# Proteome of human HCT116 colon carcinoma cells under DMSO vehicle [1-449 of 6746]

HCT116 colon carcinoma cells were grown in SILAC medium with dialysed serum and treated with the DMSO vehicle. They are the untreated reference in an experiment testing FT709, a selective small-molecule inhibitor of the deubiquitylase USP9X. USP9X removes ubiquitin from substrates such as centrosomal proteins and the ribosome quality-control E3 ligases ZNF598 and Makorins, protecting them from degradation. Whole-cell lysates were digested and fractionated before analysis.

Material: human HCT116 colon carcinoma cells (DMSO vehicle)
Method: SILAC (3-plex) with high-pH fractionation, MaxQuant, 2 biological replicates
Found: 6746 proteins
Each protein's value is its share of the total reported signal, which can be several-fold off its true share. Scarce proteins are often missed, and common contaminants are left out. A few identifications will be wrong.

ACTG1, Actin, cytoplasmic 2; 2.2%
HSP90AB1, Heat shock protein HSP 90-beta; 1.5%
HSPA8, Heat shock cognate 71 kDa protein; 1.3%
EEF1A1, Elongation factor 1-alpha 1; 1.2%
HSP90AA1, Heat shock protein HSP 90-alpha; 1.2%
ENO1, Alpha-enolase; 1.1%
GAPDH, Glyceraldehyde-3-phosphate dehydrogenase; 1.1%
FASN, Fatty acid synthase; 1%
EEF2, Elongation factor 2; 1%
H4C1, Histone H4; 0.89%
HSPD1, 60 kDa heat shock protein, mitochondrial; 0.87%
TUBA1B, Tubulin alpha-1B chain; 0.86%
PKM, Pyruvate kinase PKM; 0.78%
TUBB4B, Tubulin beta-4B chain; 0.65%
PPIA, Peptidyl-prolyl cis-trans isomerase A; 0.55%
PLEC, Plectin; 0.51%
HSP90B1, Endoplasmin; 0.49%
PRDX1, Peroxiredoxin-1; 0.49%
HSPA5, Endoplasmic reticulum chaperone BiP; 0.48%
NCL, Nucleolin; 0.48%
KRT18, Keratin, type I cytoskeletal 18; 0.46%
ANXA2, Annexin A2; 0.46%
LDHA, L-lactate dehydrogenase A chain; 0.46%
ALDOA, Fructose-bisphosphate aldolase A; 0.43%
NPM1, Nucleophosmin; 0.42%
LDHB, L-lactate dehydrogenase B chain; 0.42%
MYH9, Myosin-9; 0.4%
H2AC14, Histone H2A type 1-J; 0.38%
P4HB, Protein disulfide-isomerase; 0.37%
TUBB2A, Tubulin beta-2A chain; 0.36%
HSPA1B, Heat shock 70 kDa protein 1B; 0.36%
HNRNPU, Heterogeneous nuclear ribonucleoprotein U; 0.36%
AHNAK, Neuroblast differentiation-associated protein AHNAK; 0.36%
PFN1, Profilin-1; 0.35%
ACTN4, Alpha-actinin-4; 0.34%
LMNA, Prelamin-A/C; 0.34%
TPI1, Triosephosphate isomerase; 0.34%
CLTC, Clathrin heavy chain 1; 0.32%
EZR, Ezrin; 0.31%
HNRNPA2B1, Heterogeneous nuclear ribonucleoproteins A2/B1; 0.31%
KRT19, Keratin, type I cytoskeletal 19; 0.3%
ATP5F1B, ATP synthase F(1) complex subunit beta, mitochondrial; 0.3%
EZR, Ezrin; 0.3%
RPL4, Large ribosomal subunit protein uL4; 0.29%
HSPA9, Stress-70 protein, mitochondrial; 0.28%
CCT2, T-complex protein 1 subunit beta; 0.28%
ANXA1, Annexin A1; 0.27%
CCT8, T-complex protein 1 subunit theta; 0.27%
HNRNPA1, Heterogeneous nuclear ribonucleoprotein A1; 0.27%
XRCC6, X-ray repair cross-complementing protein 6; 0.27%
TKT, Transketolase; 0.27%
FLNA, Filamin A; 0.27%
EIF4A1, Eukaryotic initiation factor 4A-I; 0.26%
ATP5F1A, ATP synthase F(1) complex subunit alpha, mitochondrial; 0.26%
RPS4X, Small ribosomal subunit protein eS4, X isoform; 0.26%
YWHAZ, 14-3-3 protein zeta/delta; 0.26%
AKAP12, A-kinase anchor protein 12; 0.26%
HNRNPM, Heterogeneous nuclear ribonucleoprotein M; 0.26%
H2AC6, Histone H2A type 1-C; 0.25%
CCT3, T-complex protein 1 subunit gamma; 0.25%
CCT5, T-complex protein 1 subunit epsilon; 0.25%
CCT4, T-complex protein 1 subunit delta; 0.24%
PRKDC, DNA-dependent protein kinase catalytic subunit; 0.24%
H1-2, Histone H1.2; 0.24%
HNRNPK, Heterogeneous nuclear ribonucleoprotein K; 0.24%
HSPE1, 10 kDa heat shock protein, mitochondrial; 0.23%
RPS27A, Ubiquitin-ribosomal protein eS31 fusion protein; 0.23%
EEF1G, Elongation factor 1-gamma; 0.23%
H2BC15, Histone H2B; 0.23%
CCT6A, T-complex protein 1 subunit zeta; 0.23%
PGK1, Phosphoglycerate kinase 1; 0.23%
STIP1, Stress-induced-phosphoprotein 1; 0.23%
EIF3A, Eukaryotic translation initiation factor 3 subunit A; 0.22%
LRPPRC, Leucine-rich PPR motif-containing protein, mitochondrial; 0.22%
H3C15, Histone H3.2; 0.22%
RPL7, Large ribosomal subunit protein uL30; 0.22%
TUBB, Tubulin beta chain; 0.22%
RPL6, Large ribosomal subunit protein eL6; 0.22%
RPS3, Small ribosomal subunit protein uS3; 0.21%
HNRNPC, Heterogeneous nuclear ribonucleoproteins C1/C2; 0.21%
XRCC5, X-ray repair cross-complementing protein 5; 0.21%
RPS9, Small ribosomal subunit protein uS4; 0.21%
PDIA3, Protein disulfide-isomerase A3; 0.2%
DYNC1H1, Cytoplasmic dynein 1 heavy chain 1; 0.2%
TCP1, T-complex protein 1 subunit alpha; 0.2%
HSPB1, Heat shock protein beta-1; 0.2%
RPL3, Large ribosomal subunit protein uL3; 0.2%
RACK1, Small ribosomal subunit protein RACK1; 0.19%
HSPA4, Heat shock 70 kDa protein 4; 0.19%
DDX5, Probable ATP-dependent RNA helicase DDX5; 0.19%
NME2, Nucleoside diphosphate kinase B; 0.19%
EIF5A, Eukaryotic translation initiation factor 5A-1; 0.19%
YWHAE, 14-3-3 protein epsilon; 0.19%
RPL7A, Large ribosomal subunit protein eL8; 0.19%
HSPH1, Heat shock protein 105 kDa; 0.19%
NME1-NME2, Nucleoside diphosphate kinase; 0.19%
HIST1H2BF, Histone H2B; 0.19%
RPLP2, Large ribosomal subunit protein P2; 0.19%
RPLP0, Large ribosomal subunit protein uL10; 0.18%
RPSA, 40S ribosomal protein SA; 0.18%
ACLY, ATP-citrate synthase; 0.18%
CALR, Calreticulin; 0.18%
RAN, GTP-binding nuclear protein Ran; 0.18%
CCT7, T-complex protein 1 subunit eta; 0.18%
DHX9, ATP-dependent RNA helicase A; 0.18%
GPI, Glucose-6-phosphate isomerase; 0.18%
RPL13, Large ribosomal subunit protein eL13; 0.18%
EIF4A3, Eukaryotic initiation factor 4A-III; 0.18%
PABPC1, Polyadenylate-binding protein 1; 0.17%
RPS3A, Small ribosomal subunit protein eS1; 0.17%
MKI67, Proliferation marker protein Ki-67; 0.17%
H3F3B, Histone H3; 0.17%
PTBP1, Polypyrimidine tract-binding protein 1; 0.17%
RPS8, Small ribosomal subunit protein eS8; 0.17%
TUFM, Elongation factor Tu, mitochondrial; 0.17%
PGAM1, Phosphoglycerate mutase 1; 0.17%
PARP1, Poly [ADP-ribose] polymerase 1; 0.17%
UBA1, Ubiquitin-like modifier-activating enzyme 1; 0.16%
AHCY, Adenosylhomocysteinase; 0.16%
HMGB1, High mobility group protein B1; 0.16%
ILF3, Interleukin enhancer-binding factor 3; 0.16%
SYNCRIP, Heterogeneous nuclear ribonucleoprotein Q; 0.16%
FKBP4, Peptidyl-prolyl cis-trans isomerase FKBP4; 0.15%
HNRNPH1, Heterogeneous nuclear ribonucleoprotein H; 0.15%
SFPQ, Splicing factor, proline- and glutamine-rich; 0.15%
PCNA, Proliferating cell nuclear antigen; 0.15%
PRPF8, Pre-mRNA-processing-splicing factor 8; 0.15%
TRIM28, Transcription intermediary factor 1-beta; 0.15%
MATR3, Matrin-3; 0.14%
IMPDH2, Inosine-5'-monophosphate dehydrogenase 2; 0.14%
MDH2, Malate dehydrogenase, mitochondrial; 0.14%
VCP, Transitional endoplasmic reticulum ATPase; 0.14%
RPS2, Small ribosomal subunit protein uS5; 0.14%
RPL5, Large ribosomal subunit protein uL18; 0.14%
PDIA4, Protein disulfide-isomerase A4; 0.14%
RPS18, Small ribosomal subunit protein uS13; 0.14%
CSE1L, Exportin-2; 0.14%
CFL1, Cofilin-1; 0.14%
NONO, Non-POU domain-containing octamer-binding protein; 0.14%
SLC25A6, ADP/ATP translocase 3; 0.14%
GANAB, Neutral alpha-glucosidase AB; 0.13%
PPIB, Peptidyl-prolyl cis-trans isomerase B; 0.13%
PA2G4, Proliferation-associated protein 2G4; 0.13%
RPS16, Small ribosomal subunit protein uS9; 0.13%
PHB2, Prohibitin-2; 0.13%
FLNB, Filamin-B; 0.13%
SNRNP70, U1 small nuclear ribonucleoprotein 70 kDa; 0.13%
GSTP1, Glutathione S-transferase P; 0.13%
CKB, Creatine kinase B-type; 0.13%
GCN1, Stalled ribosome sensor GCN1; 0.13%
VDAC1, Non-selective voltage-gated ion channel VDAC1; 0.13%
RPL18, Large ribosomal subunit protein eL18; 0.13%
HNRNPL, Heterogeneous nuclear ribonucleoprotein L; 0.13%
KPNB1, Importin subunit beta-1; 0.12%
CPOX, Oxygen-dependent coproporphyrinogen-III oxidase, mitochondrial; 0.12%
RPL27, Large ribosomal subunit protein eL27; 0.12%
DDX21, Nucleolar RNA helicase 2; 0.12%
RPL23A, Large ribosomal subunit protein uL23; 0.12%
EPRS1, Bifunctional glutamate/proline--tRNA ligase; 0.12%
RPL10A, Large ribosomal subunit protein uL1; 0.12%
EEF1D, Elongation factor 1-delta; 0.12%
YBX1, Y-box-binding protein 1; 0.12%
EIF4G1, Eukaryotic translation initiation factor 4 gamma 1; 0.12%
EEF1B2, Elongation factor 1-beta; 0.12%
ANXA5, Annexin A5; 0.12%
ACTA1, Actin, alpha skeletal muscle; 0.11%
RPS7, Small ribosomal subunit protein eS7; 0.11%
RPS13, Small ribosomal subunit protein uS15; 0.11%
FSCN1, Fascin; 0.11%
TOP1, DNA topoisomerase 1; 0.11%
RPL15, Large ribosomal subunit protein eL15; 0.11%
TFRC, Transferrin receptor protein 1; 0.11%
G3BP1, Ras GTPase-activating protein-binding protein 1; 0.11%
SNRNP200, U5 small nuclear ribonucleoprotein 200 kDa helicase; 0.11%
CACYBP, Calcyclin-binding protein; 0.11%
HNRNPA3, Heterogeneous nuclear ribonucleoprotein A3; 0.11%
LMNB1, Lamin-B1; 0.11%
PAICS, Bifunctional phosphoribosylaminoimidazole carboxylase/phosphoribosylaminoimidazole succinocarboxamide synthetase; 0.11%
PPP2R1A, Serine/threonine-protein phosphatase 2A 65 kDa regulatory subunit A alpha isoform; 0.11%
PSMD2, 26S proteasome non-ATPase regulatory subunit 2; 0.11%
PRDX6, Peroxiredoxin-6; 0.11%
RPL8, Large ribosomal subunit protein uL2; 0.11%
CANX, Calnexin; 0.11%
RPS11, Small ribosomal subunit protein uS17; 0.11%
KHSRP, Far upstream element-binding protein 2; 0.1%
NPEPPS, Puromycin-sensitive aminopeptidase; 0.1%
RPL10, Large ribosomal subunit protein uL16; 0.1%
VCL, Vinculin; 0.1%
SERBP1, SERPINE1 mRNA-binding protein 1; 0.1%
IQGAP1, Ras GTPase-activating-like protein IQGAP1; 0.1%
RPS15A, Small ribosomal subunit protein uS8; 0.1%
RPL21, Large ribosomal subunit protein eL21; 0.1%
HNRNPD, Heterogeneous nuclear ribonucleoprotein D0; 0.1%
LRRC59, Leucine-rich repeat-containing protein 59; 0.099%
SPTAN1, Spectrin alpha chain, non-erythrocytic 1; 0.098%
SF3B1, Splicing factor 3B subunit 1; 0.098%
TRAP1, Heat shock protein 75 kDa, mitochondrial; 0.097%
RPL17, 60S ribosomal protein L17; 0.096%
RPS6, Small ribosomal subunit protein eS6; 0.096%
SF3B2, Splicing factor 3B subunit 2; 0.096%
EEF1A2, Elongation factor 1-alpha 2; 0.095%
RPL26, Large ribosomal subunit protein uL24; 0.095%
DDX39B, Spliceosome RNA helicase DDX39B; 0.094%
RPS14, Small ribosomal subunit protein uS11; 0.094%
RPL13A, Large ribosomal subunit protein uL13; 0.094%
SHMT2, Serine hydroxymethyltransferase, mitochondrial; 0.094%
VDAC2, Non-selective voltage-gated ion channel VDAC2; 0.094%
PCBP1, Poly(rC)-binding protein 1; 0.094%
MAP4, Microtubule-associated protein 4; 0.093%
SLC25A3, Solute carrier family 25 member 3; 0.093%
NUDC, Nuclear migration protein nudC; 0.093%
SLC3A2, Amino acid transporter heavy chain SLC3A2; 0.092%
PHB1, Prohibitin 1; 0.092%
EIF3B, Eukaryotic translation initiation factor 3 subunit B; 0.092%
MDH1, Malate dehydrogenase, cytoplasmic; 0.092%
IARS1, Isoleucine--tRNA ligase, cytoplasmic; 0.091%
RBMX, RNA-binding motif protein, X chromosome; 0.09%
KPNA2, Importin subunit alpha-1; 0.09%
RPS19, Small ribosomal subunit protein eS19; 0.09%
RPL23, Large ribosomal subunit protein uL14; 0.089%
SET, Protein SET; 0.088%
MCM7, DNA replication licensing factor MCM7; 0.088%
SUPT16H, FACT complex subunit SPT16; 0.087%
RPL9, Large ribosomal subunit protein uL6; 0.086%
GDI2, Rab GDP dissociation inhibitor beta; 0.086%
VARS1, Valine--tRNA ligase; 0.086%
SFN, 14-3-3 protein sigma; 0.086%
SPTBN1, Spectrin beta chain, non-erythrocytic 1; 0.086%
PRDX3, Thioredoxin-dependent peroxide reductase, mitochondrial; 0.086%
CAP1, Adenylyl cyclase-associated protein 1; 0.085%
PFKP, ATP-dependent 6-phosphofructokinase, platelet type; 0.085%
RPL31, 60S ribosomal protein L31; 0.085%
MCM5, DNA replication licensing factor MCM5; 0.084%
EIF3C, Eukaryotic translation initiation factor 3 subunit C; 0.084%
MCM3, DNA replication licensing factor MCM3; 0.084%
RPS25, Small ribosomal subunit protein eS25; 0.084%
ATP1A1, Sodium/potassium-transporting ATPase subunit alpha-1; 0.084%
GART, Trifunctional purine biosynthetic protein adenosine-3; 0.084%
MTHFD1, C-1-tetrahydrofolate synthase, cytoplasmic; 0.084%
TPT1, Translationally-controlled tumor protein; 0.082%
ILF2, Interleukin enhancer-binding factor 2; 0.082%
RPL11, Large ribosomal subunit protein uL5; 0.082%
TARS1, Threonine--tRNA ligase 1, cytoplasmic; 0.081%
MTAP, S-methyl-5'-thioadenosine phosphorylase; 0.081%
ACTC1, Actin, alpha cardiac muscle 1; 0.081%
RPN1, Dolichyl-diphosphooligosaccharide--protein glycosyltransferase subunit 1; 0.081%
TMPO, Lamina-associated polypeptide 2, isoform alpha; 0.081%
IPO5, Importin-5; 0.08%
RPS5, 40S ribosomal protein S5; 0.08%
TPR, Nucleoprotein TPR; 0.08%
HNRNPF, Heterogeneous nuclear ribonucleoprotein F; 0.08%
PRDX2, Peroxiredoxin-2; 0.079%
MCM4, DNA replication licensing factor MCM4; 0.079%
RPS17, Small ribosomal subunit protein eS17; 0.078%
DHX15, ATP-dependent RNA helicase DHX15; 0.078%
PGD, 6-phosphogluconate dehydrogenase, decarboxylating; 0.077%
ATIC, Bifunctional purine biosynthesis protein ATIC; 0.077%
RPL12, Large ribosomal subunit protein uL11; 0.077%
PARK7, Parkinson disease protein 7; 0.076%
EIF3E, Eukaryotic translation initiation factor 3 subunit E; 0.075%
PPA1, Inorganic pyrophosphatase; 0.075%
S100A6, Protein S100; 0.075%
CAD, Multifunctional protein CAD; 0.075%
PSMC2, 26S proteasome regulatory subunit 7; 0.073%
GOT2, Aspartate aminotransferase, mitochondrial; 0.073%
AHSA1, Activator of 90 kDa heat shock protein ATPase homolog 1; 0.073%
SERPINH1, Serpin H1; 0.073%
RPL35, Large ribosomal subunit protein uL29; 0.073%
RUVBL1, RuvB-like 1; 0.072%
EIF3L, Eukaryotic translation initiation factor 3 subunit L; 0.072%
XPO1, Exportin-1; 0.072%
AARS1, Alanine--tRNA ligase, cytoplasmic; 0.072%
LMNB2, Lamin B2, isoform CRA; 0.072%
COPA, Coatomer subunit alpha; 0.072%
CDK1, Cyclin-dependent kinase 1; 0.072%
ALYREF, THO complex subunit 4; 0.072%
WDR1, WD repeat-containing protein 1; 0.071%
MCM2, DNA replication licensing factor MCM2; 0.071%
PLIN3, Perilipin-3; 0.071%
HYOU1, Hypoxia up-regulated protein 1; 0.071%
TLN1, Talin-1; 0.071%
RPL24, 60S ribosomal protein L24; 0.071%
MCM6, DNA replication licensing factor MCM6; 0.07%
ACTN1, Alpha-actinin-1; 0.07%
ARF1, ADP-ribosylation factor 1; 0.07%
CLIC1, Chloride intracellular channel protein 1; 0.069%
GOT1, Aspartate aminotransferase, cytoplasmic; 0.069%
HSP90AB2P, Putative heat shock protein HSP 90-beta 2; 0.069%
RPL27A, 60S ribosomal protein L27a; 0.069%
H2BC21, Histone H2B type 2-E; 0.069%
RUVBL2, RuvB-like 2; 0.069%
C1QBP, Complement component 1 Q subcomponent-binding protein, mitochondrial; 0.068%
RPL28, Large ribosomal subunit protein eL28; 0.068%
CAND1, Cullin-associated NEDD8-dissociated protein 1; 0.068%
DDX3X, ATP-dependent RNA helicase DDX3X; 0.068%
DKFZp686J1372, Epididymis luminal protein 189; 0.068%
LGALS1, Galectin-1; 0.068%
RPL14, 60S ribosomal protein L14; 0.068%
RPL19, Ribosomal protein L19; 0.068%
ARHGDIA, Rho GDP-dissociation inhibitor 1; 0.067%
FUS, RNA-binding protein FUS; 0.067%
CHORDC1, Cysteine and histidine-rich domain-containing protein 1; 0.067%
CSNK2A1, Casein kinase II subunit alpha; 0.067%
DDX18, ATP-dependent RNA helicase DDX18; 0.066%
PDIA6, Protein disulfide-isomerase A6; 0.066%
CALM2; 0.066%
DDB1, DNA damage-binding protein 1; 0.065%
NUMA1, Nuclear mitotic apparatus protein 1; 0.065%
NARS1, Asparagine--tRNA ligase, cytoplasmic; 0.065%
YARS1, Tyrosine--tRNA ligase, cytoplasmic; 0.065%
CHD4, Chromodomain-helicase-DNA-binding protein 4; 0.065%
TALDO1, Transaldolase; 0.064%
SRSF3, Serine/arginine-rich splicing factor 3; 0.064%
CS, Citrate synthase; 0.064%
CBX3, Chromobox protein homolog 3; 0.064%
ATP2A2, Sarcoplasmic/endoplasmic reticulum calcium ATPase 2; 0.064%
EFTUD2, 116 kDa U5 small nuclear ribonucleoprotein component; 0.063%
MYL6, Myosin light polypeptide 6; 0.063%
DARS1, Aspartate--tRNA ligase, cytoplasmic; 0.063%
ST13, Hsc70-interacting protein; 0.063%
EIF2S3, Eukaryotic translation initiation factor 2 subunit 3; 0.063%
RPLP1, Large ribosomal subunit protein P1; 0.062%
NASP, Nuclear autoantigenic sperm protein; 0.062%
PYGL, Glycogen phosphorylase, liver form; 0.062%
RPL32, 60S ribosomal protein L32; 0.062%
PSMD1, 26S proteasome non-ATPase regulatory subunit 1; 0.061%
PEBP1, Phosphatidylethanolamine-binding protein 1; 0.061%
OLA1, Obg-like ATPase 1; 0.06%
ANXA3, Annexin A3; 0.06%
RPL35A, Large ribosomal subunit protein eL33; 0.06%
RARS1, Arginine--tRNA ligase, cytoplasmic; 0.06%
RPS20, Small ribosomal subunit protein uS10; 0.06%
PSMC1, 26S proteasome regulatory subunit 4; 0.06%
CAPRIN1, Caprin-1; 0.06%
RANBP2, E3 SUMO-protein ligase RanBP2; 0.06%
SRSF1, Serine/arginine-rich splicing factor 1; 0.06%
LTA4H, Leukotriene A-4 hydrolase; 0.06%
SSRP1, FACT complex subunit SSRP1; 0.059%
GARS1, Glycine--tRNA ligase; 0.059%
HMGB2, High mobility group protein B2; 0.059%
PRMT1, Protein arginine N-methyltransferase 1; 0.059%
FBL, rRNA 2'-O-methyltransferase fibrillarin; 0.058%
FABP5, Fatty acid-binding protein 5; 0.058%
COPB1, Coatomer subunit beta; 0.058%
RAB7A, Ras-related protein Rab-7a; 0.058%
H2AZ2, Histone H2A.V; 0.058%
NOP56, Nucleolar protein 56; 0.058%
RPN2, Dolichyl-diphosphooligosaccharide--protein glycosyltransferase subunit 2; 0.057%
IMMT, MICOS complex subunit MIC60; 0.057%
H3-7, Histone H3-7; 0.057%
KARS1, Lysine--tRNA ligase; 0.057%
PSMD11, 26S proteasome non-ATPase regulatory subunit 11; 0.057%
SRRM2, Serine/arginine repetitive matrix protein 2; 0.057%
KIF5B, Kinesin-1 heavy chain; 0.057%
PSMC5, 26S proteasome regulatory subunit 8; 0.057%
SND1, Staphylococcal nuclease domain-containing protein 1; 0.057%
PSMA7, Proteasome subunit alpha type-7; 0.057%
MSN, Moesin; 0.057%
SF3A1, Splicing factor 3A subunit 1; 0.056%
YWHAB, 14-3-3 protein beta/alpha; 0.056%
RAD23B, UV excision repair protein RAD23 homolog B; 0.056%
EIF2S1, Eukaryotic translation initiation factor 2 subunit 1; 0.056%
RSL1D1, Ribosomal L1 domain-containing protein 1; 0.056%
NAP1L1, Nucleosome assembly protein 1-like 1; 0.056%
PSMC4, 26S proteasome regulatory subunit 6B; 0.056%
CDC37, Hsp90 co-chaperone Cdc37; 0.056%
STRAP, Serine-threonine kinase receptor-associated protein; 0.056%
EIF4B, Eukaryotic translation initiation factor 4B; 0.055%
PSMD3, 26S proteasome non-ATPase regulatory subunit 3; 0.055%
DNAJA1, DnaJ homolog subfamily A member 1; 0.055%
BTF3, Transcription factor BTF3; 0.055%
ANP32A, Acidic leucine-rich nuclear phosphoprotein 32 family member A; 0.054%
PSMC3, 26S protease regulatory subunit 6A; 0.054%
NAA15, N-alpha-acetyltransferase 15, NatA auxiliary subunit; 0.054%
NACA, Nascent polypeptide-associated complex subunit alpha; 0.054%
RPS27, Small ribosomal subunit protein eS27; 0.054%
SF3B3, Splicing factor 3B subunit 3; 0.054%
PDCD6IP, Programmed cell death 6-interacting protein; 0.054%
YWHAQ, 14-3-3 protein theta; 0.054%
TXN, Thioredoxin; 0.053%
EIF3I, Eukaryotic translation initiation factor 3 subunit I; 0.052%
EIF4G2, Eukaryotic translation initiation factor 4 gamma 2; 0.052%
RPA1, Replication protein A 70 kDa DNA-binding subunit; 0.052%
PRKCSH, Glucosidase 2 subunit beta; 0.052%
EIF3D, Eukaryotic translation initiation factor 3 subunit D; 0.052%
YWHAG, 14-3-3 protein gamma; 0.051%
CSDE1, Cold shock domain-containing protein E1; 0.051%
SEPTIN9, Septin-9; 0.051%
RPS28, Small ribosomal subunit protein eS28; 0.051%
UPF1, Regulator of nonsense transcripts 1; 0.051%
MYOF, Myoferlin; 0.051%
SMARCA5, SWI/SNF-related matrix-associated actin-dependent regulator of chromatin subfamily A member 5; 0.051%
OAT, Ornithine aminotransferase, mitochondrial; 0.05%
PCBP2, Poly(rC)-binding protein 2; 0.05%
BZW1, eIF5-mimic protein 2; 0.05%
QARS1, Glutamine--tRNA ligase; 0.05%
HNRNPAB, Heterogeneous nuclear ribonucleoprotein A/B; 0.05%
DSP, Desmoplakin; 0.05%
CYB5B, Cytochrome b5 type B; 0.05%
H1-0, Histone H1.0; 0.05%
MARS1, Methionine--tRNA ligase, cytoplasmic; 0.05%
NAT10, RNA cytidine acetyltransferase; 0.05%
ACACA, Acetyl-CoA carboxylase 1; 0.05%
GMPS, GMP synthase [glutamine-hydrolyzing]; 0.049%
DDOST, Dolichyl-diphosphooligosaccharide--protein glycosyltransferase 48 kDa subunit; 0.049%
HNRNPR, Heterogeneous nuclear ribonucleoprotein R; 0.049%
RPL18A, Large ribosomal subunit protein eL20; 0.048%
RPL30, 60S ribosomal protein L30; 0.048%
BSG, Basigin; 0.048%
RPL22, Large ribosomal subunit protein eL22; 0.048%
DDX6, Probable ATP-dependent RNA helicase DDX6; 0.048%
CSTB, Cystatin-B; 0.048%
ELAVL1, ELAV-like protein 1; 0.048%
GLUD1, Glutamate dehydrogenase 1, mitochondrial; 0.048%
ACAT1, Acetyl-CoA acetyltransferase, mitochondrial; 0.048%
RCC1, Regulator of chromosome condensation; 0.048%
FEN1, Flap endonuclease 1; 0.047%
ABCE1, ATP-binding cassette sub-family E member 1; 0.047%
SNRPD2, Small nuclear ribonucleoprotein Sm D2; 0.047%
RANGAP1, Ran GTPase-activating protein 1; 0.047%
MIF, Macrophage migration inhibitory factor; 0.047%
PSAT1, Phosphoserine aminotransferase; 0.046%
TPM2, Tropomyosin beta chain; 0.046%
ASNS, Asparagine synthetase [glutamine-hydrolyzing]; 0.046%
MAT2A, S-adenosylmethionine synthase isoform type-2; 0.046%
HMGA1, High mobility group protein HMG-I/HMG-Y; 0.045%
EIF3G, Eukaryotic translation initiation factor 3 subunit G; 0.045%
KHDRBS1, KH domain-containing, RNA-binding, signal transduction-associated protein 1; 0.045%
NOP58, Nucleolar protein 58; 0.045%
EIF5B, Eukaryotic translation initiation factor 5B; 0.045%
TBCA, Tubulin-specific chaperone A; 0.045%
RPS21, 40S ribosomal protein S21; 0.045%
PDCD11, Protein RRP5 homolog; 0.045%
RPS10-NUDT3, Protein RPS10-NUDT3; 0.045%
RPS15, Small ribosomal subunit protein uS19; 0.045%
PSMA5, Proteasome subunit alpha type-5; 0.044%
ATAD3A, ATPase family AAA domain-containing protein 3A; 0.044%
LONP1, Lon protease homolog, mitochondrial; 0.044%
JUP, Junction plakoglobin; 0.044%
PUF60, Poly(U)-binding-splicing factor PUF60; 0.044%
SRSF9, Serine/arginine-rich splicing factor 9; 0.044%
AP2B1, AP-2 complex subunit beta; 0.044%
CKAP5, Cytoskeleton-associated protein 5; 0.044%
RPL36, Large ribosomal subunit protein eL36; 0.044%
G6PD, Glucose-6-phosphate 1-dehydrogenase; 0.044%
UBE2N, Ubiquitin-conjugating enzyme E2 N; 0.044%
GTPBP4, GTP-binding protein 4; 0.044%
MYL12A, Myosin regulatory light chain 12A; 0.044%
DNAJB1, DnaJ homolog subfamily B member 1; 0.043%

Cytoplasmic actin, the HSP90 and HSC70 chaperones, elongation factors and glycolytic enzymes such as enolase, GAPDH and pyruvate kinase lead the ranking, as expected for a proliferating cancer line. Keratins 18 and 19 rank high, consistent with the epithelial origin of these cells. Fatty acid synthase is also among the most abundant proteins. Values are each protein's share of the total signal in the sample, not absolute amounts.